# Homo sapiens LIM/homeobox protein Lhx1 (LHX1) [P48742]

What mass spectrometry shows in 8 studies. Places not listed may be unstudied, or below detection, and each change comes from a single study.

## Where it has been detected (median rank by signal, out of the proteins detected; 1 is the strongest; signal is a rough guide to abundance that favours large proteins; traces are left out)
- Merkel cell carcinoma xenograft tumor (Homo sapiens with Mus musculus) | rank 6500 of 11000 (1 study)
- iPSC-derived cardiomyocytes | rank 7600 of 11000 (1 study)

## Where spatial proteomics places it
- nucleus | NCI-H1975 cells, NCI-H2009 cells

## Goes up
- day 4 of differentiation vs day 0 iPSCs [human Ff-I01 iPSCs differentiated into hepatocyte-like cells in 2D culture]: 9.2-fold (n=2)
- day 7 of differentiation vs day 0 iPSCs [human Ff-I01 iPSCs differentiated into hepatocyte-like cells in 2D culture]: 4.5-fold (n=3)

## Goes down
- day 60 vs day 5 of maturation, cTnC D65A mutant [human iPSC-derived cardiomyocytes]: quantified only in D65A day 5 (n=3)

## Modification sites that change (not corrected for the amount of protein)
- S162 phosphorylation (P48742): CT45 siRNA vs control siRNA, untreated [human 59M ovarian cancer cells]: 1.6-fold lower (n=4)
- S162 phosphorylation (P48742): MRTX1257 (24 h) vs DMSO [human NCI-H358 lung cancer cells]: 1.6-fold lower (n=4)
- S162 phosphorylation (P48742): vvDD-IL2 vaccinia virus infection vs mock [human PANC-1 pancreatic carcinoma cells]: 1.3-fold lower (n=4)